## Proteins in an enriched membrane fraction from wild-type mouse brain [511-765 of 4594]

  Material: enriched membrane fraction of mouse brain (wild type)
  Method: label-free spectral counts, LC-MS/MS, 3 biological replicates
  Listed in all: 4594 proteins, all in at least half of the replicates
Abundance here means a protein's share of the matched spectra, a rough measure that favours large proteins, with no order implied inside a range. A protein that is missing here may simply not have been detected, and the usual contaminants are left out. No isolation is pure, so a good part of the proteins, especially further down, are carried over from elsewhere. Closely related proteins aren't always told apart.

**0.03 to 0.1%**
Iron-sulfur clusters transporter ABCB7, mitochondrial (Abcb7) [Q61102]: usual location: mitochondrion; Monoacylglycerol lipase ABHD6 (Abhd6) [Q8R2Y0]: usual location: late endosome membrane and lysosome; Actin-binding LIM protein 1 (Ablim1) [Q8K4G5]: usual location: cytoplasm and cytoskeleton; Actin-binding LIM protein 2 (Ablim2) [Q8BL65]: usual location: cytoplasm; Active breakpoint cluster region-related protein (Abr) [Q5SSL4]: usual location: cell projection and dendritic spine; Acetyl-CoA carboxylase 1 (Acaca) [Q5SWU9]: usual location: cytoplasm and cytosol; Complex I assembly factor ACAD9, mitochondrial (Acad9) [Q8JZN5]: usual location: mitochondrion; Peroxisomal acyl-coenzyme A oxidase 1 (Acox1) [Q9R0H0]: usual location: peroxisome; Long-chain-fatty-acid--CoA ligase 1 (Acsl1) [P41216]: usual location: mitochondrion and peroxisome; Alpha-actinin-2 (Actn2) [Q9JI91]: usual location: cytoplasm and myofibril.
Alpha-actinin-4 (Actn4) [P57780]: usual location: nucleus and cytoplasm; Adenylate cyclase type 1 (Adcy1) [O88444]: usual location: membrane and cell membrane; Gamma-adducin (Add3) [Q9QYB5]: usual location: cytoplasm and cytoskeleton; Adhesion G protein-coupled receptor B1 (Adgrb1) [Q3UHD1]: usual location: cell membrane and cell projection; Adhesion G protein-coupled receptor B3 (Adgrb3) [Q80ZF8]: usual location: cell membrane; Afadin (Afdn) [Q9QZQ1]: usual location: cell junction and adherens junction; Acylglycerol kinase, mitochondrial (Agk) [Q9ESW4]: usual location: mitochondrion; Apoptosis-inducing factor 1, mitochondrial (Aifm1) [Q9Z0X1]: usual location: mitochondrion and cytoplasm; Apical junction component 1 homolog (Ajm1) [A2AJA9]: usual location: apical cell membrane and cell projection; Aldehyde dehydrogenase, mitochondrial (Aldh2) [P47738]: usual location: mitochondrion.
Aldehyde dehydrogenase family 3 member A2 (Aldh3a2) [P47740]: usual location: membrane and microsome membrane; Methylmalonate-semialdehyde/malonate-semialdehyde dehydrogenase [acylating], mitochondrial (Aldh6a1) [Q9EQ20]: usual location: mitochondrion; Alpha-1,3/1,6-mannosyltransferase ALG2 (Alg2) [Q9DBE8]: usual location: endoplasmic reticulum; Annexin A5 (Anxa5) [P48036]; AP-3 complex subunit delta-1 (Ap3d1) [O54774]: usual location: cytoplasm and Golgi; Apolipoprotein E (Apoe) [P08226]: usual location: secreted and extracellular space; Amyloid-beta precursor protein (App) [P08592]: usual location: cell membrane and membrane; Rho GTPase-activating protein 39 (Arhgap39) [P59281]: usual location: nucleus; Rho guanine nucleotide exchange factor 12 (Arhgef12) [Q8R4H2]: usual location: cytoplasm and membrane; Rho guanine nucleotide exchange factor 7 (Arhgef7) [Q9ES28]: usual location: cell junction and focal adhesion.
Actin-related protein 2/3 complex subunit 1A (Arpc1a) [Q9R0Q6]: usual location: cytoplasm and cytoskeleton; Splicing regulator ARVCF (Arvcf) [P98203]: usual location: cell junction and adherens junction; Sodium/potassium-transporting ATPase subunit beta-3 (Atp1b3) [P97370]: usual location: apical cell membrane and basolateral cell membrane; ATP synthase peripheral stalk subunit d, mitochondrial (Atp5pd) [Q9DCX2]: usual location: mitochondrion; Phospholipid-transporting ATPase IB (Atp8a2) [P98200]: usual location: membrane and Golgi; BTB/POZ domain-containing protein 17 (Btbd17) [Q9DB72]: usual location: secreted; Carbonic anhydrase 2 (Ca2) [P00920]: usual location: cytoplasm and cell membrane; Voltage-dependent calcium channel gamma-8 subunit (Cacng8) [Q8VHW2]: usual location: cell membrane and postsynaptic density membrane; Cell adhesion molecule 1 (Cadm1) [Q8R5M8]: usual location: cell membrane and synaptic cell membrane; Cell adhesion molecule 4 (Cadm4) [Q1WIM1]: usual location: membrane.
Calmodulin-1 (CALM1/CALM2/CALM3) [P0DP23]: usual location: cytoplasm and cytoskeleton; Calpain-5 (Capn5) [O08688]; F-actin-capping protein subunit alpha-2 (Capza2) [P47754]; Catalase (Cat) [P24270]: usual location: peroxisome; Cyclin-Y (Ccny) [Q8BGU5]: usual location: cell membrane; T-complex protein 1 subunit zeta (Cct6a) [P80317]: usual location: cytoplasm; CD81 antigen (Cd81) [P35762]: usual location: cell membrane and basolateral cell membrane; Cell cycle exit and neuronal differentiation protein 1 (Cend1) [Q9JKC6]: usual location: membrane; Centrosomal protein of 170 kDa protein B (Cep170b) [Q80U49]: usual location: cytoplasm and cytoskeleton; Claudin-11 (Cldn11) [Q60771]: usual location: cell junction and tight junction.
Contactin-associated protein-like 4 (Cntnap4) [Q99P47]: usual location: presynaptic cell membrane; Coronin-1C (Coro1c) [Q9WUM4]: usual location: cell membrane and cell projection; Cytochrome c oxidase subunit 5B, mitochondrial (Cox5b) [P19536]: usual location: mitochondrion; Cytochrome c oxidase subunit 6C (Cox6c) [Q9CPQ1]: usual location: mitochondrion; Carboxypeptidase D (Cpd) [O89001]: usual location: cell membrane; Carboxypeptidase E (Cpe) [Q00493]: usual location: cytoplasmic vesicle and secretory vesicle; Carnitine O-palmitoyltransferase 1, liver isoform (Cpt1a) [P97742]: usual location: mitochondrion; Casein kinase II subunit alpha (Csnk2a1) [P19139]: usual location: nucleus; Chondroitin sulfate proteoglycan 5 (Cspg5) [Q71M36]: usual location: cell membrane and synaptic cell membrane; Catenin alpha-1 (Ctnna1) [P26231]: usual location: cytoplasm and cytoskeleton.
NADH-cytochrome b5 reductase 3 (Cyb5r3) [Q9DCN2]: usual location: endoplasmic reticulum and mitochondrion; Cytochrome c, somatic (Cycs) [P62897]: usual location: mitochondrion; Cholesterol 24-hydroxylase (Cyp46a1) [Q9WVK8]: usual location: endoplasmic reticulum and microsome membrane; Disheveled-associated activator of morphogenesis 2 (Daam2) [Q80U19]; Diacylglycerol lipase-alpha (Dagla) [Q6WQJ1]: usual location: cell membrane and cell projection; Drebrin (Dbn1) [Q9QXS6]: usual location: cytoplasm and cell projection; Dynactin subunit 2 (Dctn2) [Q99KJ8]: usual location: cytoplasm and cytoskeleton; Disco-interacting protein 2 homolog A (Dip2a) [Q8BWT5]: usual location: cell membrane and mitochondrion; Disks large-associated protein 1 (Dlgap1) [Q9D415]: usual location: cell membrane and postsynaptic density; Disks large-associated protein 2 (Dlgap2) [Q8BJ42]: usual location: cell membrane and postsynaptic density.
Disks large-associated protein 3 (Dlgap3) [Q6PFD5]: usual location: cell membrane and postsynaptic density; DnaJ homolog subfamily C member 5 (Dnajc5) [P60904]: usual location: cytoplasm and cytosol; Auxilin (Dnajc6) [Q80TZ3]: usual location: cytoplasmic vesicle and clathrin-coated vesicle; Dynamin-1-like protein (Dnm1l) [Q8K1M6]: usual location: cytoplasm and cytosol; Dedicator of cytokinesis protein 3 (Dock3) [Q8CIQ7]: usual location: cytoplasm; Dedicator of cytokinesis protein 7 (Dock7) [Q8R1A4]: usual location: cell projection and axon; Dihydropyrimidinase-related protein 3 (Dpysl3) [Q62188]: usual location: cytoplasm and cell projection; Dihydropyrimidinase-related protein 5 (Dpysl5) [Q9EQF6]: usual location: cytoplasm; Elongation factor 1-alpha 2 (Eef1a2) [P62631]: usual location: endoplasmic reticulum; EH domain-containing protein 1 (Ehd1) [Q641Z6]: usual location: recycling endosome membrane and early endosome membrane.
EH domain-containing protein 3 (Ehd3) [Q9QXY6]: usual location: recycling endosome membrane and cell membrane; Endonuclease domain-containing 1 protein (Endod1) [Q8C522]: usual location: secreted; Glycerophosphocholine cholinephosphodiesterase ENPP6 (Enpp6) [Q8BGN3]: usual location: cell membrane; Ephrin type-B receptor 2 (EPHB2) [P29323]: usual location: cell membrane and cell projection; Bifunctional glutamate/proline--tRNA ligase (Eprs1) [Q8CGC7]: usual location: cytoplasm and cytosol; Epidermal growth factor receptor substrate 15-like 1 (Eps15l1) [Q60902]: usual location: cell membrane and nucleus; Erlin-2 (Erlin2) [Q8BFZ9]: usual location: endoplasmic reticulum; Exocyst complex component 1 (Exoc1) [Q8R3S6]: usual location: midbody and midbody ring; Exocyst complex component 3 (Exoc3) [Q6KAR6]: usual location: cytoplasm and perinuclear region; Exocyst complex component 7 (Exoc7) [O35250]: usual location: cytoplasm and cytosol.
Nuclease EXOG, mitochondrial (Exog) [Q8C163]: usual location: mitochondrion; Fatty-acid amide hydrolase 1 (Faah) [O08914]: usual location: endoplasmic reticulum and Golgi; Formin-like protein 2 (Fmnl2) [A2APV2]; Protein furry homolog (Fry) [E9Q8I9]: usual location: cytoplasm and cytoskeleton; Fascin (Fscn1) [Q61553]: usual location: cytoplasm and cytosol; Gamma-aminobutyric acid receptor subunit alpha-1 (GABRA1) [P14867]: usual location: postsynaptic cell membrane and cell membrane; Glutamate decarboxylase 2 (Gad2) [P48320]: usual location: cytoplasm and cytosol; Guanine deaminase (Gda) [Q9R111]; Ganglioside-induced differentiation-associated protein 1 (Gdap1) [O88741]: usual location: mitochondrion and cytoplasm; Glutathione hydrolase 7 (Ggt7) [Q99JP7]: usual location: membrane.
Glycerol kinase (Gk) [Q64516]: usual location: mitochondrion and nucleus; Guanine nucleotide-binding protein subunit alpha-11 (Gna11) [P21278]: usual location: cell membrane and cytoplasm; Guanine nucleotide-binding protein G(s) subunit alpha isoforms short (Gnas) [P63094]: usual location: cell membrane; Neuronal membrane glycoprotein M6-b (Gpm6b) [P35803]: usual location: membrane and cell membrane; G-protein coupled receptor 37-like 1 (Gpr37l1) [Q99JG2]: usual location: cell membrane and cell projection; Metabotropic glutamate receptor 1 (Grm1) [P97772]: usual location: cell membrane and postsynaptic cell membrane; Metabotropic glutamate receptor 2 (Grm2) [Q14BI2]: usual location: cell membrane and synapse; Gelsolin (Gsn) [P13020]: usual location: cytoplasm and cytoskeleton; Very-long-chain (3R)-3-hydroxyacyl-CoA dehydratase 3 (Hacd3) [Q8K2C9]: usual location: endoplasmic reticulum; Hyaluronan and proteoglycan link protein 1 (Hapln1) [Q9QUP5]: usual location: secreted and extracellular space.
Hemoglobin subunit beta-1 (Hbb-b1) [P02088]; Potassium/sodium hyperpolarization-activated cyclic nucleotide-gated channel 1 (Hcn1) [O88704]: usual location: cell membrane; Hepatic and glial cell adhesion molecule (Hepacam) [Q640R3]: usual location: cytoplasm and cell membrane; Beta-hexosaminidase subunit beta (Hexb) [P20060]: usual location: lysosome and cytoplasmic vesicle; Heme oxygenase 2 (Hmox2) [O70252]: usual location: microsome membrane and endoplasmic reticulum; Heterogeneous nuclear ribonucleoprotein U (Hnrnpu) [Q6IMY8]: usual location: nucleus and chromosome; Very-long-chain 3-oxoacyl-CoA reductase (Hsd17b12) [O70503]: usual location: endoplasmic reticulum; Isocitrate dehydrogenase [NADP], mitochondrial (Idh2) [P54071]: usual location: mitochondrion; Inositol polyphosphate-5-phosphatase A (Inpp5a) [D3ZZX1]: usual location: cell membrane and cell projection; Importin-5 (Ipo5) [Q8BKC5]: usual location: cytoplasm and nucleus.
IQ motif and SEC7 domain-containing protein 3 (Iqsec3) [Q3TES0]: usual location: cytoplasm and postsynaptic density; BTB/POZ domain-containing protein KCTD16 (Kctd16) [Q5DTY9]: usual location: presynaptic cell membrane and postsynaptic cell membrane; Kinesin-like protein KIF21A (Kif21a) [Q9QXL2]: usual location: cytoplasm and cytoskeleton; Kinesin-1 heavy chain (Kif5b) [Q61768]: usual location: cytoplasm and cytoskeleton; Glutathione S-transferase LANCL1 (Lancl1) [O89112]: usual location: cytoplasm and cell membrane; Cytosol aminopeptidase (Lap3) [Q9CPY7]: usual location: cytoplasm; L-lactate dehydrogenase A chain (Ldha) [P06151]: usual location: cytoplasm; L-lactate dehydrogenase B chain (Ldhb) [P16125]: usual location: cytoplasm and mitochondrion; Serine/threonine-protein kinase LMTK3 (Lmtk3) [Q5XJV6]: usual location: membrane and cell projection; Leucyl-cystinyl aminopeptidase (Lnpep) [Q8C129]: usual location: cell membrane and endomembrane system.
MAP kinase-activating death domain protein (Madd) [Q80U28]: usual location: cell membrane and cytoplasm; Amine oxidase [flavin-containing] A (Maoa) [Q64133]: usual location: mitochondrion; Amine oxidase [flavin-containing] B (Maob) [Q8BW75]: usual location: mitochondrion; NADP-dependent malic enzyme (Me1) [P06801]: usual location: cytoplasm; NADP-dependent malic enzyme, mitochondrial (Me3) [Q8BMF3]: usual location: mitochondrion; Mitochondrial fission factor (Mff) [Q6PCP5]: usual location: mitochondrion and peroxisome; Transport and Golgi organization protein 1 homolog (Mia3) [Q8BI84]: usual location: endoplasmic reticulum; [F-actin]-monooxygenase MICAL3 (Mical3) [Q8CJ19]: usual location: cytoplasm and cell cortex; Mitochondrial amidoxime reducing component 2 (Mtarc2) [Q922Q1]: usual location: mitochondrion and peroxisome; Mitochondrial carrier homolog 1 (Mtch1) [Q791T5]: usual location: mitochondrion.
Protein LYRIC (Mtdh) [Q80WJ7]: usual location: endoplasmic reticulum and nucleus; C-1-tetrahydrofolate synthase, cytoplasmic (Mthfd1) [Q922D8]: usual location: cytoplasm; Monofunctional C1-tetrahydrofolate synthase, mitochondrial (Mthfd1l) [Q3V3R1]: usual location: mitochondrion; Alpha-soluble NSF attachment protein (Napa) [Q9DB05]: usual location: cell membrane; Gamma-soluble NSF attachment protein (Napg) [Q9CWZ7]: usual location: membrane and Golgi; Neutral cholesterol ester hydrolase 1 (Nceh1) [Q8BLF1]: usual location: cell membrane and microsome; Protein NDRG1 (Ndrg1) [Q62433]: usual location: cytoplasm and cytosol; Protein NDRG4 (Ndrg4) [Q8BTG7]: usual location: cytoplasm and cytosol; NADH dehydrogenase [ubiquinone] 1 alpha subcomplex subunit 12 (Ndufa12) [Q7TMF3]: usual location: mitochondrion; NADH dehydrogenase [ubiquinone] 1 beta subcomplex subunit 10 (Ndufb10) [Q9DCS9]: usual location: mitochondrion.
NADH dehydrogenase [ubiquinone] 1 beta subcomplex subunit 9 (Ndufb9) [Q9CQJ8]: usual location: mitochondrion; NADH dehydrogenase [ubiquinone] iron-sulfur protein 3, mitochondrial (Ndufs3) [Q9DCT2]: usual location: mitochondrion; NADH dehydrogenase [ubiquinone] flavoprotein 2, mitochondrial (Ndufv2) [Q9D6J6]: usual location: mitochondrion; Neuronal growth regulator 1 (Negr1) [Q80Z24]: usual location: cell membrane; Neogenin (Neo1) [P97798]: usual location: cell membrane; Protein NipSnap homolog 1 (Nipsnap1) [O55125]: usual location: mitochondrion; Neuroligin-3 (Nlgn3) [Q62889]: usual location: cell membrane and synapse; Neuronal pentraxin-1 (Nptx1) [Q62443]: usual location: secreted and cytoplasmic vesicle; Neuronal pentraxin receptor (Nptxr) [Q99J85]: usual location: membrane; Neurexin-2 (Nrxn2) [E9Q7X7]: usual location: presynaptic cell membrane.
5'-nucleotidase domain-containing protein 3 (Nt5dc3) [Q3UHB1]; Noelin (Olfm1) [O88998]: usual location: secreted and synapse; Oligodendrocyte-myelin glycoprotein (Omg) [Q63912]: usual location: cell membrane; Oxysterol-binding protein-related protein 8 (Osbpl8) [B9EJ86]: usual location: endoplasmic reticulum and nucleus; Polyadenylate-binding protein 1 (Pabpc1) [P29341]: usual location: cytoplasm and stress granule; Phosphofurin acidic cluster sorting protein 1 (Pacs1) [Q8K212]: usual location: Golgi; Platelet-activating factor acetylhydrolase IB subunit alpha (Pafah1b1) [P63004]: usual location: cytoplasm and cytoskeleton; Protein PALS2 (Pals2) [Q9JLB0]: usual location: membrane; Propionyl-CoA carboxylase alpha chain, mitochondrial (Pcca) [Q91ZA3]: usual location: mitochondrion; Programmed cell death 6-interacting protein (Pdcd6ip) [Q9WU78]: usual location: cytoplasm and cytosol.
Pyruvate dehydrogenase protein X component, mitochondrial (Pdhx) [Q8BKZ9]: usual location: mitochondrion; Phosphoglycerate mutase 1 (PGAM1) [P18669]; Phosphoglucomutase-1 (Pgm1) [Q9D0F9]: usual location: cytoplasm; D-3-phosphoglycerate dehydrogenase (Phgdh) [Q61753]; Phospholipid phosphatase 3 (Plpp3) [Q99JY8]: usual location: cell membrane and basolateral cell membrane; Plexin-D1 (Plxnd1) [Q3UH93]: usual location: cell membrane and cell projection; Liprin-alpha-2 (Ppfia2) [Q8BSS9]: usual location: cytoplasm and cell surface; Peroxiredoxin-1 (Prdx1) [P35700]: usual location: cytoplasm; Phosphatidylinositol 3,4,5-trisphosphate-dependent Rac exchanger 1 protein (Prex1) [Q69ZK0]: usual location: cytoplasm and cytosol; cAMP-dependent protein kinase type I-alpha regulatory subunit (Prkar1a) [Q9DBC7]: usual location: cell membrane.
Peroxiredoxin-like 2A (Prxl2a) [Q9CYH2]: usual location: cytoplasm and secreted; Phosphoserine aminotransferase (Psat1) [Q99K85]; 26S proteasome non-ATPase regulatory subunit 1 (Psmd1) [Q3TXS7]; 26S proteasome non-ATPase regulatory subunit 2 (Psmd2) [Q8VDM4]; Receptor-type tyrosine-protein phosphatase F (Ptprf) [A2A8L5]: usual location: membrane; Transcriptional activator protein Pur-alpha (Pura) [P42669]: usual location: nucleus; Dihydropteridine reductase (Qdpr) [Q8BVI4]; Ras-related protein Rab-11B (Rab11b) [O35509]: usual location: recycling endosome membrane and cytoplasmic vesicle; Rab11 family-interacting protein 5 (Rab11fip5) [Q8R361]: usual location: cytoplasm and recycling endosome membrane; Ras-related protein Rab-35 (RAB35) [Q15286]: usual location: cell membrane and membrane.
Ras-related protein Rab-5C (Rab5c) [P35278]: usual location: cell membrane and early endosome membrane; Ras-related protein Rab-7a (Rab7a) [P09527]: usual location: cytoplasmic vesicle and phagosome membrane; Ras-related C3 botulinum toxin substrate 1 (RAC1) [P63000]: usual location: cell membrane and melanosome; Ras GTPase-activating protein 3 (Rasa3) [Q60790]; RasGAP-activating-like protein 1 (Rasal1) [Q9Z268]; Ras-specific guanine nucleotide-releasing factor 1 (Rasgrf1) [P27671]; Ras-specific guanine nucleotide-releasing factor 2 (Rasgrf2) [P70392]: usual location: cytoplasm and cell membrane; Radixin (Rdx) [P26043]: usual location: cell membrane and cytoplasm; Rho-related GTP-binding protein RhoB (RHOB) [P62745]: usual location: late endosome membrane and cell membrane; Mitochondrial Rho GTPase 1 (Rhot1) [Q8BG51]: usual location: mitochondrion.
Roundabout homolog 2 (Robo2) [Q7TPD3]: usual location: membrane; Large ribosomal subunit protein eL6 (Rpl6) [P47911]: usual location: cytoplasm and cytosol; Large ribosomal subunit protein eL8 (Rpl7a) [P12970]: usual location: cytoplasm; Ribosome-binding protein 1 (Rrbp1) [Q99PL5]: usual location: endoplasmic reticulum; Secretory carrier-associated membrane protein 1 (Scamp1) [P56603]: usual location: Golgi and recycling endosome membrane; Saccharopine dehydrogenase-like oxidoreductase (Sccpdh) [Q8R127]; Succinate dehydrogenase [ubiquinone] iron-sulfur subunit, mitochondrial (Sdhb) [Q9CQA3]: usual location: mitochondrion; Protein sidekick-2 (Sdk2) [Q6V4S5]: usual location: cell membrane and synapse; Vesicle-trafficking protein SEC22b (Sec22b) [O08547]: usual location: endoplasmic reticulum and Golgi; Septin-2 (Septin2) [P42208]: usual location: cytoplasm and cytoskeleton.
Septin-9 (Septin9) [Q80UG5]: usual location: cytoplasm and cytoskeleton; Sideroflexin-1 (Sfxn1) [Q99JR1]: usual location: mitochondrion; SH3-containing GRB2-like protein 3-interacting protein 1 (Sgip1) [Q8VD37]: usual location: membrane and clathrin-coated pit; Solute carrier family 12 member 6 (Slc12a6) [Q924N4]: usual location: cell membrane and basolateral cell membrane; Vesicular glutamate transporter 2 (Slc17a6) [Q8BLE7]: usual location: cytoplasmic vesicle and secretory vesicle; Mitochondrial glutamate carrier 2 (Slc25a18) [Q9DB41]: usual location: mitochondrion; Mitochondrial adenyl nucleotide antiporter SLC25A23 (Slc25a23) [Q6GQS1]: usual location: mitochondrion; Mitochondrial outer membrane protein SLC25A46 (Slc25a46) [Q9CQS4]: usual location: mitochondrion; Proton myo-inositol cotransporter (Slc2a13) [Q3UHK1]: usual location: cell membrane; Solute carrier family 2, facilitated glucose transporter member 3 (Slc2a3) [P32037]: usual location: cell membrane and perikaryon.
Vesicular inhibitory amino acid transporter (Slc32a1) [O35633]: usual location: cytoplasmic vesicle membrane and presynapse; Choline transporter-like protein 1 (Slc44a1) [Q6X893]: usual location: cell membrane and mitochondrion; Anion exchange protein 3 (Slc4a3) [P16283]: usual location: cell membrane; Electroneutral sodium bicarbonate exchanger 1 (Slc4a8) [Q8JZR6]: usual location: cell membrane and apical cell membrane; Synaptosomal-associated protein 47 (Snap47) [Q8R570]: usual location: endomembrane system and cytoplasm; Sorbin and SH3 domain-containing protein 1 (Sorbs1) [Q62417]: usual location: cell junction and adherens junction; VPS10 domain-containing receptor SorCS2 (Sorcs2) [Q9EPR5]: usual location: cell membrane and cell projection; Proto-oncogene tyrosine-protein kinase Src (Src) [P05480]: usual location: cell membrane and mitochondrion; SLIT-ROBO Rho GTPase-activating protein 3 (Srgap3) [Q812A2]; Syntaxin-12 (Stx12) [Q9ER00]: usual location: endosome membrane and Golgi.
Succinate--CoA ligase [ADP/GDP-forming] subunit alpha, mitochondrial (Suclg1) [Q9WUM5]: usual location: mitochondrion; Synaptotagmin-12 (Syt12) [Q920N7]: usual location: cytoplasmic vesicle and secretory vesicle; Synaptotagmin-3 (Syt3) [O35681]: usual location: cell membrane and cytoplasmic vesicle; Transgelin-3 (Tagln3) [P37805]; Tectonin beta-propeller repeat-containing protein 1 (Tecpr1) [Q80VP0]: usual location: cytoplasmic vesicle and autophagosome membrane; Teneurin-1 (Tenm1) [Q9WTS4]: usual location: cell membrane and cytoplasm; Teneurin-2 (Tenm2) [Q9WTS5]: usual location: cell membrane and presynaptic cell membrane; Serotransferrin (Tf) [Q921I1]: usual location: secreted; Transferrin receptor protein 1 (Tfrc) [Q62351]: usual location: cell membrane and melanosome; Mitochondrial import receptor subunit TOM40 homolog (Tomm40) [Q9QYA2]: usual location: mitochondrion.
Triosephosphate isomerase (Tpi1) [P17751]: usual location: cytoplasm; Tripeptidyl-peptidase 2 (Tpp2) [Q64514]: usual location: cytoplasm and nucleus; Tubulin polymerization-promoting protein (Tppp) [Q7TQD2]: usual location: Golgi and cytoplasm; Heat shock protein 75 kDa, mitochondrial (Trap1) [Q9CQN1]: usual location: mitochondrion; Tripartite motif-containing protein 2 (Trim2) [Q9ESN6]: usual location: cytoplasm; Regulator of nonsense transcripts 1 (Upf1) [Q9EPU0]: usual location: cytoplasm and p-body; Synaptic vesicle membrane protein VAT-1 homolog (Vat1) [Q62465]: usual location: cytoplasm and mitochondrion; Vinculin (Vcl) [Q64727]: usual location: cell membrane and cell junction; Vimentin (Vim) [P20152]: usual location: cytoplasm and cytoskeleton; Vacuolar protein sorting-associated protein 35 (Vps35) [Q9EQH3]: usual location: cytoplasm and membrane.
Vacuolar protein sorting-associated protein 45 (Vps45) [P97390]: usual location: Golgi and endosome membrane; Wolframin (Wfs1) [P56695]: usual location: endoplasmic reticulum and cytoplasmic vesicle; Tyrosine--tRNA ligase, cytoplasmic (Yars1) [Q91WQ3]: usual location: cytoplasm and nucleus; 14-3-3 protein beta/alpha (Ywhab) [Q9CQV8]: usual location: cytoplasm and melanosome; 14-3-3 protein eta (Ywhah) [P68510]: usual location: cytoplasm.